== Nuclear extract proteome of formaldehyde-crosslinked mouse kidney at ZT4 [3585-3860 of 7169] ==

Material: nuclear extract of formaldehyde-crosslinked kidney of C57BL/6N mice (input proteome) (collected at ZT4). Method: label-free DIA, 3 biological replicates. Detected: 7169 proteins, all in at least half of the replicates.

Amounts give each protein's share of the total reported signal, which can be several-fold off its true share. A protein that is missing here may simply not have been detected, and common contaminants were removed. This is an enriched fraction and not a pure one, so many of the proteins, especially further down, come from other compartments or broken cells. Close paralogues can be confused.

Complement C1q subcomponent subunit A (C1qa): 18 ppm, annotated in: secreted and cell surface; Cytochrome P450 2D10 (Cyp2d10): 18 ppm, annotated in: endoplasmic reticulum and microsome membrane; Serine/threonine-protein kinase mTOR (Mtor): 18 ppm, annotated in: lysosome and endoplasmic reticulum; Nuclear receptor-interacting protein 2 (Nrip2): 18 ppm, annotated in: nucleus; Nuclear pore complex protein Nup107 (Nup107): 18 ppm, annotated in: nucleus and nuclear pore complex; Bifunctional 3'-phosphoadenosine 5'-phosphosulfate synthase 1 (Papss1): 18 ppm; Methylosome protein WDR77 (Wdr77): 18 ppm, annotated in: nucleus and cytoplasm; Coiled-coil domain-containing protein 25 (Ccdc25): 18 ppm, annotated in: cell membrane and endomembrane system; Protein canopy homolog 3 (Cnpy3): 18 ppm, annotated in: endoplasmic reticulum; Coiled-coil domain-containing protein 43 (Ccdc43): 18 ppm; ATP-dependent RNA helicase DDX19A (Ddx19a): 18 ppm, annotated in: cytoplasm and nucleus; Large ribosomal subunit protein uL16m (Mrpl16): 18 ppm, annotated in: mitochondrion.
SWI/SNF-related matrix-associated actin-dependent regulator of chromatin subfamily E member 1-related (Hmg20b): 18 ppm, annotated in: nucleus and chromosome; Myopalladin (Mypn): 18 ppm, annotated in: cytoplasm and nucleus; Kinesin-like protein KIF3B (Kif3b): 18 ppm, annotated in: cytoplasm and cytoskeleton; Golgi to ER traffic protein 4 homolog (Get4): 18 ppm, annotated in: cytoplasm and cytosol; GTPase-activating protein and VPS9 domain-containing protein 1 (Gapvd1): 18 ppm, annotated in: membrane and endosome; E3 ubiquitin-protein ligase TRIM56 (Trim56): 18 ppm, annotated in: cytoplasm; Nucleolar protein 3 (Nol3): 18 ppm, annotated in: cytoplasm and mitochondrion; Large neutral amino acids transporter small subunit 4 (Slc43a2): 18 ppm, annotated in: cell membrane and basolateral cell membrane; Methionine-R-sulfoxide reductase B3, mitochondrial (Msrb3): 18 ppm, annotated in: endoplasmic reticulum; DnaJ homolog subfamily C member 7 (Dnajc7): 18 ppm, annotated in: cytoplasm and nucleus; Protein Shroom2 (Shroom2): 18 ppm, annotated in: apical cell membrane and cell junction; H-2 class II histocompatibility antigen gamma chain (Cd74): 18 ppm, annotated in: late endosome and lysosome.
Fibulin-2 (Fbln2): 18 ppm, annotated in: secreted and extracellular space; Signal peptidase complex subunit 1 (Spcs1): 18 ppm, annotated in: endoplasmic reticulum; Golgi reassembly-stacking protein 1 (Gorasp1): 18 ppm, annotated in: Golgi; Sec24 related gene family, member D (S. cerevisiae) (Sec24d): 18 ppm, seen in 2 of 3; U4/U6 small nuclear ribonucleoprotein Prp3 (Prpf3): 18 ppm, annotated in: nucleus; Serine-rich coiled-coil domain-containing protein 2 (Ccser2): 18 ppm, annotated in: cytoplasm and cytoskeleton; Engulfment and cell motility protein 3 (Elmo3): 18 ppm, annotated in: cytoplasm; Cullin-3 (Cul3): 18 ppm, annotated in: nucleus and Golgi; Protein phosphatase 1G (Ppm1g): 18 ppm, annotated in: nucleus and membrane; DNA-directed RNA polymerase II subunit RPB7 (Polr2g): 18 ppm, annotated in: nucleus; Symplekin (Sympk): 18 ppm, annotated in: cytoplasm and cytoskeleton; Intersectin-2 (Itsn2): 18 ppm, annotated in: cytoplasm.
Isoform of Q3UWL8, Prefoldin subunit 4 (Pfdn4): 18 ppm; Probable E3 ubiquitin-protein ligase IRF2BPL (Irf2bpl): 18 ppm, annotated in: nucleus; DNA topoisomerase 2-beta (Top2b): 18 ppm, annotated in: nucleus and nucleolus; SEC14-like protein 2 (Sec14l2): 18 ppm, annotated in: cytoplasm and nucleus; Peroxisomal ATPase PEX6 (Pex6): 18 ppm, annotated in: cytoplasm and cytosol; Protein LSM14 homolog B (Lsm14b): 18 ppm, annotated in: cytoplasm and cytoplasmic ribonucleoprotein granule; Mannose-binding protein A (Mbl1): 18 ppm, annotated in: secreted; Transmembrane protein 176B (Tmem176b): 18 ppm, annotated in: nucleus; Zinc finger protein 706 (Znf706): 18 ppm, annotated in: cytoplasm and nucleus; DNA polymerase lambda (Poll): 18 ppm, annotated in: nucleus; TBC1 domain family member 13 (Tbc1d13): 18 ppm, annotated in: membrane and cytoplasm; SEC14-like protein 1 (Sec14l1): 18 ppm, annotated in: cytoplasm and Golgi.
Cyclic AMP-dependent transcription factor ATF-2 (Atf2): 18 ppm, annotated in: nucleus and cytoplasm; Transcriptional regulator ERG (Erg): 18 ppm, annotated in: nucleus and cytoplasm; non-specific serine/threonine protein kinase (Trp53rka): 18 ppm; Steroid hormone receptor ERR1 (Esrra): 18 ppm, seen in 2 of 3, annotated in: nucleus and cytoplasm; Protein TANC1 (Tanc1): 18 ppm, annotated in: postsynaptic density; LIM domain-binding protein 3 (Ldb3): 18 ppm, annotated in: cytoplasm and perinuclear region; Very-long-chain (3R)-3-hydroxyacyl-CoA dehydratase 3 (Hacd3): 18 ppm, annotated in: endoplasmic reticulum; Perilipin-4 (Plin4): 18 ppm, annotated in: cell membrane and cytoplasm; Ubiquinone biosynthesis O-methyltransferase, mitochondrial (Coq3): 18 ppm, annotated in: mitochondrion; Ras-related protein Rab-34 (Rab34): 18 ppm, annotated in: cytoplasm and Golgi; Chromatin modification-related protein MEAF6 (Meaf6): 18 ppm, annotated in: nucleus and nucleolus; NF-kappa-B essential modulator (Ikbkg): 18 ppm, annotated in: cytoplasm and nucleus.
Cadherin-13 (Cdh13): 18 ppm, annotated in: cell membrane and cytoplasm; V-type proton ATPase subunit d 2 (Atp6v0d2): 18 ppm; Pumilio homolog 1 (Pum1): 18 ppm, annotated in: cytoplasm and p-body; Protein IWS1 homolog (Iws1): 18 ppm, annotated in: nucleus; Ubiquitin carboxyl-terminal hydrolase 14 (Usp14): 18 ppm, annotated in: cytoplasm and cell membrane; Etoposide-induced protein 2.4 (Ei24): 18 ppm, annotated in: nucleus and cytoplasm; Lethal(2) giant larvae protein homolog 1 (Llgl1): 18 ppm, seen in 2 of 3, annotated in: early endosome membrane and Golgi; 5'-AMP-activated protein kinase catalytic subunit alpha-1 (Prkaa1): 18 ppm, annotated in: cytoplasm and nucleus; Cyclin-dependent kinase 9 (Cdk9): 17 ppm, annotated in: nucleus and cytoplasm; Translocation protein SEC62 (Sec62): 17 ppm, annotated in: endoplasmic reticulum; Endoglin (Eng): 17 ppm, annotated in: cell membrane; Intraflagellar transport protein 46 homolog (Ift46): 17 ppm, annotated in: cytoplasm and cytoskeleton.
Syntaxin-6 (Stx6): 17 ppm, annotated in: Golgi and recycling endosome membrane; Sterol-4-alpha-carboxylate 3-dehydrogenase, decarboxylating (Nsdhl): 17 ppm, annotated in: endoplasmic reticulum and lipid droplet; E3 ubiquitin-protein ligase RNF14 (Rnf14): 17 ppm, annotated in: cytoplasm and nucleus; Geranylgeranyl transferase type-2 subunit alpha (Rabggta): 17 ppm; PIH1 domain-containing protein 1 (Pih1d1): 17 ppm, annotated in: nucleus; Very-long-chain (3R)-3-hydroxyacyl-CoA dehydratase 2 (Hacd2): 17 ppm, annotated in: endoplasmic reticulum; Serine/threonine-protein kinase 38 (Stk38): 17 ppm, annotated in: nucleus and cytoplasm; Exocyst complex component 6 (Exoc6): 17 ppm, annotated in: cytoplasm and perinuclear region; Lysosomal alpha-mannosidase (Man2b1): 17 ppm, annotated in: lysosome; Ankyrin repeat and SOCS box protein 13 (Asb13): 17 ppm; THAP domain-containing protein 11 (Thap11): 17 ppm, annotated in: nucleus and cytoplasm; Pericentriolar material 1 protein (Pcm1): 17 ppm, annotated in: cytoplasm and cytoskeleton.
Kinesin-like protein KIF3A (Kif3a): 17 ppm, annotated in: cytoplasm and cytoskeleton; p53 and DNA damage-regulated protein 1 (Pdrg1): 17 ppm, annotated in: cytoplasm; Brefeldin A-inhibited guanine nucleotide-exchange protein 1 (Arfgef1): 17 ppm, annotated in: cytoplasm and perinuclear region; Nectin-1 (Nectin1): 17 ppm, annotated in: cell membrane and cell junction; Endothelial cell-selective adhesion molecule (Esam): 17 ppm, annotated in: cell junction and adherens junction; Rab-interacting lysosomal protein (Rilp): 17 ppm, annotated in: late endosome membrane and lysosome; RNA-binding protein Ro60 (RO60): 17 ppm, annotated in: cytoplasm; GTPase HRas (Hras): 17 ppm, annotated in: cell membrane and Golgi; GTP-binding protein Rheb (Rheb): 17 ppm, annotated in: endomembrane system and lysosome; Dehydrogenase/reductase SDR family member 7B (Dhrs7b): 17 ppm, annotated in: endoplasmic reticulum; L-aminoadipate-semialdehyde dehydrogenase-phosphopantetheinyl transferase (Aasdhppt): 17 ppm, annotated in: cytoplasm and cytosol; Cleavage and polyadenylation specificity factor subunit 1 (Cpsf1): 17 ppm, annotated in: nucleus and nucleoplasm.
Tyrosine-protein kinase Mer (Mertk): 17 ppm, annotated in: cell membrane; RNA-binding protein 7 (Rbm7): 17 ppm, annotated in: nucleus and nucleoplasm; Collagen alpha-1(XII) chain (Col12a1): 17 ppm, annotated in: secreted and extracellular space; Pre-mRNA-splicing factor SYF1 (Xab2): 17 ppm, annotated in: nucleus; Homeobox-containing protein 1 (Hmbox1): 17 ppm, annotated in: nucleus and cytoplasm; S-methyl-5'-thioadenosine phosphorylase (Mtap): 17 ppm, annotated in: cytoplasm and nucleus; Microsomal triglyceride transfer protein large subunit (Mttp): 17 ppm, annotated in: endoplasmic reticulum and Golgi; Serine/threonine-protein phosphatase 1 regulatory subunit 10 (Ppp1r10): 17 ppm, annotated in: nucleus and chromosome; Plasma membrane calcium-transporting ATPase 1 (Atp2b1): 17 ppm, annotated in: cell membrane and basolateral cell membrane; D-aspartate oxidase (Ddo): 17 ppm, annotated in: peroxisome and cytoplasm; Cytoplasmic dynein 1 light intermediate chain 2 (Dync1li2): 17 ppm, annotated in: cytoplasm and cytoskeleton; UPF3 regulator of nonsense transcripts homolog B (yeast) (Upf3b): 17 ppm.
CYFIP-related Rac1 interactor B (Cyrib): 17 ppm, annotated in: membrane and mitochondrion; Chromosome alignment-maintaining phosphoprotein 1 (Champ1): 17 ppm, annotated in: nucleus and chromosome; Putative lipid scramblase CLPTM1 (Clptm1): 17 ppm, annotated in: membrane; Dynactin subunit 4 (Dctn4): 17 ppm, annotated in: cytoplasm and cytoskeleton; SHC-transforming protein 1 (Shc1): 17 ppm, annotated in: cytoplasm and cell junction; Neuroblastoma amplified sequence (Nbas): 17 ppm; Peptidyl-prolyl cis-trans isomerase FKBP11 (Fkbp11): 17 ppm, annotated in: membrane; Ribonuclease H2 subunit C (Rnaseh2c): 17 ppm, annotated in: nucleus; Isoform of Q91WJ2, Solute carrier family 22 (organic cation transporter), member 26 (Slc22a26): 17 ppm, seen in 2 of 3; Tyrosine-protein kinase Lyn (Lyn): 17 ppm, annotated in: cell membrane and nucleus; VPS35 endosomal protein-sorting factor-like (Vps35l): 17 ppm, annotated in: membrane and endosome; Cytoskeleton-associated protein 5 (Ckap5): 17 ppm, annotated in: cytoplasm and cytoskeleton.
Calcium/calmodulin-dependent protein kinase type II subunit gamma (Camk2g): 17 ppm, annotated in: sarcoplasmic reticulum membrane; Acetyl-CoA carboxylase 2 (Acacb): 17 ppm, annotated in: mitochondrion; Transportin-3 (Tnpo3): 17 ppm, annotated in: nucleus and cytoplasm; Integrin beta-4 (Itgb4): 17 ppm, annotated in: cell membrane and cell junction; Neurobeachin (Nbea): 17 ppm, annotated in: membrane and endomembrane system; Cyclin-dependent kinase 18 (Cdk18): 17 ppm; Fatty acid-binding protein, brain (Fabp7): 17 ppm, annotated in: cytoplasm; Death-associated protein kinase 3 (Dapk3): 17 ppm, annotated in: nucleus and pml body; Ubiquitin conjugation factor E4 A (Ube4a): 17 ppm, annotated in: cytoplasm; Nucleotidyltransferase MB21D2 (Mb21d2): 17 ppm; Ras-related protein M-Ras (Mras): 17 ppm, annotated in: cell membrane; OTU domain-containing protein 4 (Otud4): 17 ppm, annotated in: cytoplasm and nucleus.
Uncharacterized protein C6orf132 homolog (Q91Z58): 17 ppm; Large ribosomal subunit protein uL18m (Mrpl18): 17 ppm, annotated in: mitochondrion; Ankyrin repeat and KH domain containing 1 (Ankhd1): 17 ppm; NLR family member X1 (Nlrx1): 17 ppm, annotated in: mitochondrion; Mitochondrial inner membrane protease ATP23 homolog (Atp23): 17 ppm; N-acylethanolamine-hydrolyzing acid amidase (Naaa): 17 ppm, annotated in: lysosome and membrane; Serine/threonine-protein kinase 16 (Stk16): 17 ppm, annotated in: cytoplasm and perinuclear region; La ribonucleoprotein 1B (Larp1b): 17 ppm; RNA-binding protein 33 (Rbm33): 17 ppm, annotated in: nucleus and cytoplasm; Molybdenum cofactor biosynthesis protein 1 (Mocs1): 17 ppm; Bax inhibitor 1 (Tmbim6): 17 ppm, annotated in: endoplasmic reticulum; Ubiquitin-like domain-containing CTD phosphatase 1 (Ublcp1): 17 ppm, annotated in: nucleus.
Mitochondrial fission regulator 1 (Mtfr1): 17 ppm, annotated in: mitochondrion; Regulation of nuclear pre-mRNA domain-containing protein 2 (Rprd2): 17 ppm; ER membrane protein complex subunit 9 (Emc9): 17 ppm, annotated in: endoplasmic reticulum; WW domain-containing oxidoreductase (Wwox): 17 ppm, annotated in: cytoplasm and nucleus; KH homology domain-containing protein 4 (Khdc4): 17 ppm, annotated in: nucleus and cytoplasm; Ribosomal oxygenase 1 (Riox1): 17 ppm, annotated in: nucleus and nucleolus; Tubulin-specific chaperone C (Tbcc): 17 ppm, annotated in: cytoplasm; Ankyrin-2 (Ank2): 17 ppm, annotated in: cytoplasm and cytoskeleton; Uncharacterized protein C1orf198 homolog (Q8C3W1): 17 ppm, annotated in: cytoplasm; WD repeat domain phosphoinositide-interacting protein 4 (Wdr45): 17 ppm, annotated in: preautophagosomal structure and cytoplasm; Proteasome subunit alpha type-4 (Psma4): 17 ppm, annotated in: cytoplasm and nucleus; Extended synaptotagmin-2 (Esyt2): 17 ppm, annotated in: cell membrane and endoplasmic reticulum.
Kinesin light chain 1 (Klc1): 17 ppm, annotated in: cell projection and growth cone; Eukaryotic translation initiation factor 2B, subunit 3 (Eif2b3): 17 ppm; Lactotransferrin (Ltf): 17 ppm, annotated in: secreted and cytoplasmic granule; RING-type E3 ubiquitin-protein ligase PPIL2 (Ppil2): 17 ppm, annotated in: nucleus; Immunoglobulin kappa variable 6-23 (Igkv6-23): 16 ppm; E3 ubiquitin-protein ligase RNF213 (Rnf213): 16 ppm, annotated in: cytoplasm and cytosol; Guanine nucleotide-binding protein G(q) subunit alpha (Gnaq): 16 ppm, annotated in: cell membrane and Golgi; Histone deacetylase complex subunit SAP130 (Sap130): 16 ppm, annotated in: nucleus; Major urinary protein 3 (Mup3): 16 ppm, annotated in: secreted; Peroxisomal membrane protein PMP34 (Slc25a17): 16 ppm, annotated in: cytoplasm and peroxisome; Ubiquitin carboxyl-terminal hydrolase 19 (Usp19): 16 ppm, annotated in: endoplasmic reticulum; Beta-1,3-galactosyl-O-glycosyl-glycoprotein beta-1,6-N-acetylglucosaminyltransferase (Gcnt1): 16 ppm, annotated in: Golgi.
Protein Hikeshi (Hikeshi): 16 ppm, annotated in: cytoplasm and cytosol; Mitofusin-2 (Mfn2): 16 ppm, annotated in: mitochondrion; Ubiquitin-associated protein 2 (Ubap2): 16 ppm, annotated in: nucleus and chromosome; Leucine--tRNA ligase, cytoplasmic (Lars1): 16 ppm, annotated in: cytoplasm; SH2 domain-containing protein 4B (Sh2d4b): 16 ppm; Cdc42 effector protein 4 (Cdc42ep4): 16 ppm, annotated in: endomembrane system and cytoplasm; Peptidyl-prolyl cis-trans isomerase-like 3 (Ppil3): 16 ppm; Coxsackievirus and adenovirus receptor homolog (Cxadr): 16 ppm, annotated in: cell membrane and basolateral cell membrane; Neutral cholesterol ester hydrolase 1 (Nceh1): 16 ppm, annotated in: cell membrane and microsome; Protein FAM13A (Fam13a): 16 ppm; RIKEN cDNA 2200002D01 gene (2200002D01Rik): 16 ppm; Mannose-1-phosphate guanylyltransferase regulatory subunit alpha (Gmppa): 16 ppm, annotated in: cytoplasm.
Leukocyte receptor cluster member 1 homolog (Leng1): 16 ppm; Protein CDV3 (Cdv3): 16 ppm, annotated in: cytoplasm; Ubiquitin thioesterase otulin (Otulin): 16 ppm, annotated in: cytoplasm; Chymase (Cma1): 16 ppm, annotated in: secreted and cytoplasmic granule; E3 ubiquitin-protein ligase HECTD1 (Hectd1): 16 ppm; Macrophage galactose N-acetyl-galactosamine specific lectin 2 (Mgl2): 16 ppm; Peptidyl-prolyl cis-trans isomerase FKBP9 (Fkbp9): 16 ppm, annotated in: endoplasmic reticulum; Caskin-2 (Caskin2): 16 ppm, annotated in: cytoplasm; Cartilage-associated protein (Crtap): 16 ppm, annotated in: secreted and extracellular space; Glycosylphosphatidylinositol-anchored high density lipoprotein-binding protein 1 (Gpihbp1): 16 ppm, annotated in: apical cell membrane and basolateral cell membrane; Phosphorylase b kinase regulatory subunit alpha, liver isoform (Phka2): 16 ppm, annotated in: cell membrane; Lysozyme C-1 (Lyz1): 16 ppm, annotated in: secreted.
Leucyl-cystinyl aminopeptidase (Lnpep): 16 ppm, annotated in: cell membrane and endomembrane system; Coiled-coil domain-containing protein 50 (Ccdc50): 16 ppm, annotated in: cytoplasm; Apoptosis-stimulating of p53 protein 2 (Tp53bp2): 16 ppm, annotated in: cytoplasm and perinuclear region; Transcription factor MafK (Mafk): 16 ppm, annotated in: nucleus; RNA-binding protein 27 (Rbm27): 16 ppm, annotated in: cytoplasm and nucleus; Nicotinate-nucleotide pyrophosphorylase [carboxylating] (Qprt): 16 ppm; Sorting nexin-29 (Snx29): 16 ppm; Selenoprotein P (Selenop): 16 ppm, annotated in: secreted; Proteasome assembly chaperone 4 (Psmg4): 16 ppm; Phosphatidylinositol 3-kinase regulatory subunit alpha (Pik3r1): 16 ppm; Serine/threonine-protein kinase TAO3 (Taok3): 16 ppm, annotated in: cytoplasm and cell membrane; Serine/threonine-protein phosphatase 4 catalytic subunit (Ppp4c): 16 ppm, annotated in: cytoplasm and nucleus.
Aldehyde dehydrogenase, cytosolic 1 (Aldh1a7): 16 ppm, annotated in: cytoplasm; Rhophilin-1 (Rhpn1): 16 ppm; H/ACA ribonucleoprotein complex subunit 2 (Nhp2): 16 ppm, annotated in: nucleus and nucleolus; B9 domain-containing protein 1 (B9d1): 16 ppm, annotated in: cytoplasm and cytoskeleton; Serine/threonine-protein kinase 25 (Stk25): 16 ppm, annotated in: cytoplasm and Golgi; SH3 domain and tetratricopeptide repeats 1 (Sh3tc1): 16 ppm; Septin-6 (Septin6): 16 ppm, annotated in: cytoplasm and cytoskeleton; Taperin (Tprn): 16 ppm, annotated in: cell projection and stereocilium; NADH-ubiquinone oxidoreductase chain 1 (Mtnd1): 16 ppm, annotated in: mitochondrion; FAS-associated factor 1 (Faf1): 16 ppm, annotated in: nucleus; Complement factor D (Cfd): 16 ppm, annotated in: secreted; Eukaryotic translation initiation factor 4E type 3 (Eif4e3): 16 ppm.
Rho-associated protein kinase 1 (Rock1): 16 ppm, annotated in: cytoplasm and cytoskeleton; DEP domain-containing mTOR-interacting protein (Deptor): 16 ppm, annotated in: lysosome; Transcription factor EB (Tfeb): 16 ppm, annotated in: nucleus and cytoplasm; Core-binding factor subunit beta (Cbfb): 16 ppm, annotated in: nucleus; Cullin-5 (Cul5): 16 ppm, annotated in: nucleus; Structural maintenance of chromosomes protein 2 (Smc2): 16 ppm, annotated in: nucleus and cytoplasm; Protein-lysine N-trimethyltransferase SMYD5 (Smyd5): 16 ppm, annotated in: cytoplasm; B-cell linker protein (Blnk): 16 ppm, annotated in: cytoplasm and cell membrane; Trafficking protein particle complex subunit 6B (Trappc6b): 16 ppm, annotated in: Golgi and endoplasmic reticulum; E3 ubiquitin-protein ligase ARIH2 (Arih2): 16 ppm, annotated in: nucleus and cytoplasm; Phosphoglucomutase-like protein 5 (Pgm5): 16 ppm, seen in 2 of 3, annotated in: cell junction and adherens junction; Retinoblastoma-binding protein 5 (Rbbp5): 16 ppm, seen in 2 of 3, annotated in: nucleus.
COMM domain-containing protein 6 (Commd6): 16 ppm, annotated in: nucleus and cytoplasm; Spliceosome associated factor 3, U4/U6 recycling protein (Sart3): 16 ppm, annotated in: nucleus and nucleoplasm; Pantetheinase (Vnn1): 16 ppm, annotated in: cell membrane; Rho GTPase-activating protein 27 (Arhgap27): 16 ppm, annotated in: cytoplasm and membrane; 1-acyl-sn-glycerol-3-phosphate acyltransferase gamma (Agpat3): 16 ppm, seen in 2 of 3, annotated in: endoplasmic reticulum and nucleus; Rab-like protein 6 (Rabl6): 16 ppm, annotated in: nucleus and cytoplasm; Cytochrome b-245 chaperone 1 (Cybc1): 16 ppm, annotated in: endoplasmic reticulum; Rho guanine nucleotide exchange factor 18 (Arhgef18): 16 ppm, annotated in: cytoplasm and cytoskeleton; Protein LLP homolog (Llph): 16 ppm, annotated in: nucleus and nucleolus; Adaptin ear-binding coat-associated protein 1 (Necap1): 16 ppm, annotated in: cytoplasmic vesicle and clathrin-coated vesicle membrane; Spondin-1 (Spon1): 16 ppm, annotated in: secreted and extracellular space; Deoxyhypusine hydroxylase (Dohh): 16 ppm.
Amine oxidase [flavin-containing] B (Maob): 16 ppm, annotated in: mitochondrion; GEM-interacting protein (Gmip): 16 ppm, seen in 2 of 3; Apolipoprotein B-100 (Apob): 16 ppm, annotated in: cytoplasm and secreted; Ataxin-1 (Atxn1): 16 ppm, annotated in: cytoplasm and nucleus; Nuclear speckle splicing regulatory protein 1 (Nsrp1): 16 ppm, annotated in: nucleus; Xaa-Pro aminopeptidase 1 (Xpnpep1): 16 ppm, annotated in: cytoplasm and cytosol; Galectin-9 (Lgals9): 16 ppm, annotated in: cytoplasm and nucleus; Telomeric repeat-binding factor 2 (Terf2): 16 ppm, annotated in: nucleus and chromosome; Cullin-4A (Cul4a): 16 ppm; RNA polymerase II subunit A C-terminal domain phosphatase (Ctdp1): 16 ppm, annotated in: nucleus and cytoplasm; Histone-lysine N-methyltransferase SETD1A (Setd1a): 16 ppm, annotated in: nucleus and chromosome; WD repeat and FYVE domain-containing protein 1 (Wdfy1): 16 ppm, annotated in: early endosome.
Lipoyl synthase, mitochondrial (Lias): 16 ppm, annotated in: mitochondrion; Fascin (Fscn1): 16 ppm, annotated in: cytoplasm and cytosol; SWI/SNF-related matrix-associated actin-dependent regulator of chromatin subfamily D member 1 (Smarcd1): 16 ppm, annotated in: nucleus; Zinc finger and BTB domain-containing protein 7A (Zbtb7a): 16 ppm, annotated in: nucleus; Rab11 family-interacting protein 2 (Rab11fip2): 16 ppm, annotated in: cell membrane and recycling endosome membrane; Forkhead box protein K1 (Foxk1): 16 ppm, annotated in: nucleus and cytoplasm; THO complex subunit 3 (Thoc3): 16 ppm, annotated in: nucleus; Angiotensinogen (Agt): 16 ppm, annotated in: secreted; 1-phosphatidylinositol 4,5-bisphosphate phosphodiesterase (Plcb4): 16 ppm, seen in 2 of 3; Tripartite motif-containing protein 2 (Trim2): 16 ppm, annotated in: cytoplasm; Sodium/calcium exchanger 1 (Slc8a1): 16 ppm, annotated in: cell membrane; Rap1 GTPase-activating protein 1 (Rap1gap): 16 ppm, annotated in: Golgi.
Integrin alpha-7 (Itga7): 16 ppm, annotated in: membrane; Squalene synthase (Fdft1): 16 ppm, annotated in: endoplasmic reticulum; Galectin-3-binding protein (Lgals3bp): 16 ppm, annotated in: secreted and extracellular space; ATP-binding cassette sub-family C member 4 (Abcc4): 16 ppm, annotated in: basolateral cell membrane and apical cell membrane; Ena/VASP-like protein (Evl): 16 ppm, annotated in: cytoplasm and cytoskeleton; WASH complex subunit 4 (Washc4): 16 ppm, annotated in: early endosome; Myocardial zonula adherens protein (Myzap): 16 ppm, annotated in: cytoplasm and cytoskeleton; Ribosome biogenesis regulatory protein homolog (Rrs1): 16 ppm, annotated in: nucleus and nucleolus; Complement component C1q receptor (Cd93): 16 ppm, annotated in: cell membrane; Endoplasmic reticulum lectin 1 (Erlec1): 16 ppm, annotated in: endoplasmic reticulum; Nucleolar RNA helicase 2 (Ddx21): 16 ppm, annotated in: nucleus and nucleolus; Lysosome-associated membrane glycoprotein 1 (Lamp1): 16 ppm, annotated in: lysosome and endosome membrane.